**Arabidopsis thaliana KIWI RNA polymerase II transcriptional coactivator KIWI**

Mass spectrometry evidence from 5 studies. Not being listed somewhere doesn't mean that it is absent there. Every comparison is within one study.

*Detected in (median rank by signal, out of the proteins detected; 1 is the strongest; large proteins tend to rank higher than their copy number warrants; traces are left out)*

dry seed; rank 1000 of 2800 (1 study)
whole plant; rank 5300 of 8500 (2 studies, 4400 to 6200)

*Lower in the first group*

8-day-old dark-grown seedlings of Arabidopsis thaliana | lon1-1 mutant vs wild type Col-0 | 2.5-fold (n=3)
Arabidopsis thaliana Col-0 plants | nitrogen starvation vs control with nitrogen | 1.6-fold (n=4)
Arabidopsis thaliana plants | nitrogen starvation vs control with nitrogen, in atg7 knockout | 1.9-fold (n=4)
Arabidopsis thaliana plants | nitrogen starvation vs control with nitrogen, in atg8 nine-gene mutant | 1.9-fold (n=4)

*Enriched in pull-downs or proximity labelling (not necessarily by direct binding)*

pull-downs with beads from nucleoplasmic protein extract of Arabidopsis thaliana | AtGRP7 RNA-bait pull-down vs empty beads | 3.6-fold (n=4)